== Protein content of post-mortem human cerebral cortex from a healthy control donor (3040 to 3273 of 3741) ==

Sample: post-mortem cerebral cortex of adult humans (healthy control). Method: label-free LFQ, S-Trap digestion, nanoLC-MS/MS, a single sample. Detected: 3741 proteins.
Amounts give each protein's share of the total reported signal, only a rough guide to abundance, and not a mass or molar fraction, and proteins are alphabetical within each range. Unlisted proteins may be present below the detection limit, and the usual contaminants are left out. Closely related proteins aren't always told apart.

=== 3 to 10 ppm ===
Gene	Protein id	Protein
AARS2	Q5JTZ9	Alanine--tRNA ligase, mitochondrial
ABLIM3	O94929	Actin-binding LIM protein 3
ACBD3	Q9H3P7	Golgi resident protein GCP60
ACP2	P11117	Lysosomal acid phosphatase
ADCY1	Q08828	Adenylate cyclase type 1
ADCY9	O60503	Adenylate cyclase type 9
ADGRL3	Q9HAR2	Adhesion G protein-coupled receptor L3
AGAP1	Q9UPQ3	Arf-GAP with GTPase, ANK repeat and PH domain-containing protein 1
AGO1	Q9UL18	Protein argonaute-1
AKAP7	Q9P0M2	A-kinase anchor protein 7 isoform gamma
AKT1	P31749	RAC-alpha serine/threonine-protein kinase
ALDH1A2	O94788	Retinal dehydrogenase 2
ANKRD29	Q8N6D5	Ankyrin repeat domain-containing protein 29
APBA2	Q99767	Amyloid-beta A4 precursor protein-binding family A member 2
ARHGAP32	A7KAX9	Rho GTPase-activating protein 32
ARHGAP39	Q9C0H5	Rho GTPase-activating protein 39
ARHGEF6	Q15052	Rho guanine nucleotide exchange factor 6
ASL	P04424	Argininosuccinate lyase
ATG13	O75143	Autophagy-related protein 13
B3GLCT	Q6Y288	Beta-1,3-glucosyltransferase
BBOX1	O75936	Gamma-butyrobetaine dioxygenase
BCR	P11274	Breakpoint cluster region protein
BMPR2	Q13873	Bone morphogenetic protein receptor type-2
BRINP1	O60477	BMP/retinoic acid-inducible neural-specific protein 1
BTF3	P20290	Transcription factor BTF3
C12orf57	Q99622	Protein C10
CACNA1B	Q00975	Voltage-dependent N-type calcium channel subunit alpha-1B
CACNG2/CACNG3	Q9Y698	Voltage-dependent calcium channel gamma-2 subunit
CCDC124	Q96CT7	Coiled-coil domain-containing protein 124
CCDC127	Q96BQ5	Coiled-coil domain-containing protein 127
CCSAP	Q6IQ19	Centriole, cilia and spindle-associated protein
CDC42BPA	Q5VT25	Serine/threonine-protein kinase MRCK alpha
CENPV	Q7Z7K6	Centromere protein V
CLCC1	Q96S66	Chloride channel CLIC-like protein 1
CLCN3	P51790	H(+)/Cl(-) exchange transporter 3
CMPK2	Q5EBM0	UMP-CMP kinase 2, mitochondrial
CMTM5	Q96DZ9	CKLF-like MARVEL transmembrane domain-containing protein 5
CNK3/IPCEF1/IPCEF1	G9CGD6	CNK3/IPCEF1 fusion protein
COMMD10	Q9Y6G5	COMM domain-containing protein 10
COPS7B	Q9H9Q2	COP9 signalosome complex subunit 7b
COPZ1	P61923	Coatomer subunit zeta-1
CORO2A	Q92828	Coronin-2A
CPNE8	Q86YQ8	Copine-8
CPOX	P36551	Oxygen-dependent coproporphyrinogen-III oxidase, mitochondrial
CPQ	Q9Y646	Carboxypeptidase Q
CPSF6	Q16630	Cleavage and polyadenylation specificity factor subunit 6
CPSF7	Q8N684	Cleavage and polyadenylation specificity factor subunit 7
CRBN	Q96SW2	Protein cereblon
CRYZL1	O95825	Quinone oxidoreductase-like protein 1
CTBP2	P56545	C-terminal-binding protein 2
CTNNA1	P35221	Catenin alpha-1
CYBC1	Q9BQA9	Cytochrome b-245 chaperone 1
DAB2IP	Q5VWQ8	Disabled homolog 2-interacting protein
DCAKD	Q8WVC6	Dephospho-CoA kinase domain-containing protein
DDX23	Q9BUQ8	Probable ATP-dependent RNA helicase DDX23
DGKG	P49619	Diacylglycerol kinase gamma
DGKI	O75912	Diacylglycerol kinase iota
DHCR7	Q9UBM7	7-dehydrocholesterol reductase
DNAJC13	O75165	DnaJ homolog subfamily C member 13
DOCK9	Q9BZ29	Dedicator of cytokinesis protein 9
DRG2	P55039	Developmentally-regulated GTP-binding protein 2
DYRK1A	Q13627	Dual specificity tyrosine-phosphorylation-regulated kinase 1A
EARS2	Q5JPH6	Nondiscriminating glutamyl-tRNA synthetase EARS2, mitochondrial
EEFSEC	P57772	Selenocysteine-specific elongation factor
EIF1AX/EIF1AY	P47813	Eukaryotic translation initiation factor 1A, X-chromosomal
EIF2B4	Q9UI10	Translation initiation factor eIF2B subunit delta
EMC7	Q9NPA0	Endoplasmic reticulum membrane protein complex subunit 7
EPS15	P42566	Epidermal growth factor receptor substrate 15
ESAM	Q96AP7	Endothelial cell-selective adhesion molecule
EVI5L	Q96CN4	EVI5-like protein
FAF1	Q9UNN5	FAS-associated factor 1
FAM177A1	Q8N128	Protein FAM177A1
FEN1	P39748	Flap endonuclease 1
FHIP2A	Q5W0V3	FHF complex subunit HOOK interacting protein 2A
FKBP15	Q5T1M5	FK506-binding protein 15
FLNC	Q14315	Filamin-C
GAN	Q9H2C0	Gigaxonin
GCAT	O75600	2-amino-3-ketobutyrate coenzyme A ligase, mitochondrial
GCLM	P48507	Glutamate--cysteine ligase regulatory subunit
GET1	O00258	Guided entry of tail-anchored proteins factor 1
GFER	P55789	FAD-linked sulfhydryl oxidase ALR
GFOD1	Q9NXC2	Glucose-fructose oxidoreductase domain-containing protein 1
GIPC1	O14908	PDZ domain-containing protein GIPC1
GOSR2	O14653	Golgi SNAP receptor complex member 2
GSDME	O60443	Gasdermin-E
H2AX	P16104	Histone H2AX
HAX1	O00165	HCLS1-associated protein X-1
HDDC3	Q8N4P3	Guanosine-3',5'-bis(diphosphate) 3'-pyrophosphohydrolase MESH1
HLA-A	P04439	HLA class I histocompatibility antigen, A alpha chain
HTATIP2	Q9BUP3	Protein HTATIP2
IGBP1	P78318	Immunoglobulin-binding protein 1
IGSF9B	Q9UPX0	Protein turtle homolog B
ISCA2	Q86U28	Iron-sulfur cluster assembly 2 homolog, mitochondrial
ITSN2	Q9NZM3	Intersectin-2
KIAA1549	Q9HCM3	UPF0606 protein KIAA1549
LACTB	P83111	Serine beta-lactamase-like protein LACTB, mitochondrial
LIMS1	P48059	LIM and senescent cell antigen-like-containing domain protein 1
LRRTM4	Q86VH4	Leucine-rich repeat transmembrane neuronal protein 4
LSM14A	Q8ND56	Protein LSM14 homolog A
LTN1	O94822	E3 ubiquitin-protein ligase listerin
LUC7L2	Q9Y383	Putative RNA-binding protein Luc7-like 2
MAPK9	P45984	Mitogen-activated protein kinase 9
Mgu	P10746	Uroporphyrinogen-III synthase
MIX23	Q4VC31	Protein MIX23
MOGS	Q13724	Mannosyl-oligosaccharide glucosidase
MPP3	Q13368	MAGUK p55 subfamily member 3
MRPL38	Q96DV4	Large ribosomal subunit protein mL38
MRPL43	Q8N983	Large ribosomal subunit protein mL43
MRPL48	Q96GC5	Large ribosomal subunit protein mL48
MRPS25	P82663	Small ribosomal subunit protein mS25
MRPS31	Q92665	Small ribosomal subunit protein mS31
MSRA	Q9UJ68	Mitochondrial peptide methionine sulfoxide reductase
MTMR9	Q96QG7	Myotubularin-related protein 9
MTSS2	Q765P7	Protein MTSS 2
MUSTN1	Q8IVN3	Musculoskeletal embryonic nuclear protein 1
MX1	P20591	Interferon-induced GTP-binding protein Mx1
MYO1B	O43795	Unconventional myosin-Ib
NAA10	P41227	N-alpha-acetyltransferase 10
NAPRT	Q6XQN6	Nicotinate phosphoribosyltransferase
NARS2	Q96I59	Asparaginyl-tRNA synthetase
NISCH	Q9Y2I1	Nischarin
NOVA2	Q9UNW9	RNA-binding protein Nova-2
OGFR	Q9NZT2	Opioid growth factor receptor
OPHN1	O60890	Oligophrenin-1
ORM2	P19652	Alpha-1-acid glycoprotein 2
OSBPL6	Q9BZF3	Oxysterol-binding protein-related protein 6
OXA1L	Q15070	Mitochondrial inner membrane protein OXA1L
PAXX	Q9BUH6	Protein PAXX
PCK2	Q16822	Phosphoenolpyruvate carboxykinase [GTP], mitochondrial
PDCD4	Q53EL6	Programmed cell death protein 4
PFDN4	Q9NQP4	Prefoldin subunit 4
PGBD5	Q8N414	PiggyBac transposable element-derived protein 5
PIK3R1	P27986	Phosphatidylinositol 3-kinase regulatory subunit alpha
PIP5K1A	Q99755	Phosphatidylinositol 4-phosphate 5-kinase type-1 alpha
PJA2	O43164	E3 ubiquitin-protein ligase Praja-2
PLBD2	Q8NHP8	Putative phospholipase B-like 2
PLCB4	Q15147	1-phosphatidylinositol 4,5-bisphosphate phosphodiesterase beta-4
PLXNC1	O60486	Plexin-C1
PPM1L	Q5SGD2	Protein phosphatase 1L
PPP1R12C	Q9BZL4	Protein phosphatase 1 regulatory subunit 12C
PPP1R14A	Q96A00	Protein phosphatase 1 regulatory subunit 14A
PPP1R3F	Q6ZSY5	Protein phosphatase 1 regulatory subunit 3F
PPP3CC	P48454	Serine/threonine-protein phosphatase 2B catalytic subunit gamma isoform
PRMT8	Q9NR22	Protein arginine N-methyltransferase 8
PRPF4	O43172	U4/U6 small nuclear ribonucleoprotein Prp4
PSD	A5PKW4	PH and SEC7 domain-containing protein 1
PSME3	P61289	Proteasome activator complex subunit 3
PTGFRN	Q9P2B2	Prostaglandin F2 receptor negative regulator
PTPRF	P10586	Receptor-type tyrosine-protein phosphatase F
PXK	Q7Z7A4	PX domain-containing protein kinase-like protein
RAE1	P78406	mRNA export factor RAE1
RASAL1	O95294	RasGAP-activating-like protein 1
RBFOX3/RBFOX2	A6NFN3	RNA binding protein fox-1 homolog 3
RCAN2	Q14206	Calcipressin-2
RECQL	P46063	ATP-dependent DNA helicase Q1
RELN	P78509	Reelin
RETREG3	Q86VR2	Reticulophagy regulator 3
REXO2	Q9Y3B8	Oligoribonuclease, mitochondrial
RHOT2	Q8IXI1	Mitochondrial Rho GTPase 2
RNF126	Q9BV68	E3 ubiquitin-protein ligase RNF126
ROMO1	P60602	Reactive oxygen species modulator 1
RP2	O75695	Protein XRP2
RPL18A	Q02543	Large ribosomal subunit protein eL20
RRBP1	Q9P2E9	Ribosome-binding protein 1
RRM2B	Q7LG56	Ribonucleoside-diphosphate reductase subunit M2 B
S100A4	P26447	Protein S100-A4
SART1	O43290	U4/U6.U5 tri-snRNP-associated protein 1
SCD5	Q86SK9	Stearoyl-CoA desaturase 5
SCN1B	Q07699	Sodium channel regulatory subunit beta-1
SDF2	Q99470	Stromal cell-derived factor 2
SELENOH	Q8IZQ5	Selenoprotein H
SERAC1	Q96JX3	Protein SERAC1
SH3PXD2A	Q5TCZ1	SH3 and PX domain-containing protein 2A
SIRT3	Q9NTG7	NAD-dependent protein deacetylase sirtuin-3, mitochondrial
SLAIN1	Q8ND83	SLAIN motif-containing protein 1
SLC12A6	Q9UHW9	Solute carrier family 12 member 6
SLC14A1	Q13336	Urea transporter 1
SLC16A1	P53985	Monocarboxylate transporter 1
SLC25A18	Q9H1K4	Mitochondrial glutamate carrier 2
SLC35A4	L0R6Q1	SLC35A4 upstream open reading frame protein
SLMAP	Q14BN4	Sarcolemmal membrane-associated protein
SMAP	O00193	Small acidic protein
SMARCE1	Q969G3	SWI/SNF-related matrix-associated actin-dependent regulator of chromatin subfamily E member 1
SNRPA1	P09661	U2 small nuclear ribonucleoprotein A'
SNX17	Q15036	Sorting nexin-17
SORCS2	Q96PQ0	VPS10 domain-containing receptor SorCS2
SPATS2L	Q9NUQ6	SPATS2-like protein
SRSF4	Q08170	Serine/arginine-rich splicing factor 4
SSRP1	Q08945	FACT complex subunit SSRP1
STAMBP	O95630	STAM-binding protein
STAU1	O95793	Double-stranded RNA-binding protein Staufen homolog 1
STX16	O14662	Syntaxin-16
STX17	P56962	Syntaxin-17
SULT1A2/SULT1A1/SULT1A4/…	P50226	Sulfotransferase 1A2
TAF15	Q92804	TATA-binding protein-associated factor 2N
TAX1BP1	Q86VP1	Tax1-binding protein 1
TBC1D15	Q8TC07	TBC1 domain family member 15
TGM2	P21980	Protein-glutamine gamma-glutamyltransferase 2
THYN1	Q9P016	Thymocyte nuclear protein 1
TIMM21	Q9BVV7	Mitochondrial import inner membrane translocase subunit Tim21
TLE5	Q08117	TLE family member 5
TMEM132A	Q24JP5	Transmembrane protein 132A
TMEM87A	Q8NBN3	Transmembrane protein 87A
TMOD3	Q9NYL9	Tropomodulin-3
TNPO2	O14787	Transportin-2
TNPO3	Q9Y5L0	Transportin-3
TOMM22	Q9NS69	Mitochondrial import receptor subunit TOM22 homolog
TRAPPC11	Q7Z392	Trafficking protein particle complex subunit 11
TRAPPC2L	Q9UL33	Trafficking protein particle complex subunit 2-like protein
TRIM32	Q13049	E3 ubiquitin-protein ligase TRIM32
TRIM46	Q7Z4K8	Tripartite motif-containing protein 46
TSC22D2	O75157	TSC22 domain family protein 2
TSC22D4	Q9Y3Q8	TSC22 domain family protein 4
TTC19	Q6DKK2	Tetratricopeptide repeat protein 19, mitochondrial
TUBG1/TUBG2	P23258	Tubulin gamma-1 chain
TXNDC12	O95881	Thioredoxin domain-containing protein 12
TXNDC5	Q8NBS9	Thioredoxin domain-containing protein 5
UBE2A	P49459	Ubiquitin-conjugating enzyme E2 A
UBE3A	Q05086	Ubiquitin-protein ligase E3A
UBE3C	Q15386	Ubiquitin-protein ligase E3C
UBTF	P17480	Nucleolar transcription factor 1
UNC13C	Q8NB66	Protein unc-13 homolog C
UQCC4	Q4G0I0	Ubiquinol-cytochrome c reductase complex assembly factor 4
USP11	P51784	Ubiquitin carboxyl-terminal hydrolase 11
USP24	Q9UPU5	Ubiquitin carboxyl-terminal hydrolase 24
UTRN	P46939	Utrophin
VAMP7	P51809	Vesicle-associated membrane protein 7
VPS25	Q9BRG1	Vacuolar protein-sorting-associated protein 25
WASHC4	Q2M389	WASH complex subunit 4
WDR54	Q9H977	WD repeat-containing protein 54
WRNIP1	Q96S55	ATPase WRNIP1
YES1	P07947	Tyrosine-protein kinase Yes
YTHDF3	Q7Z739	YTH domain-containing family protein 3
ZRANB2	O95218	Zinc finger Ran-binding domain-containing protein 2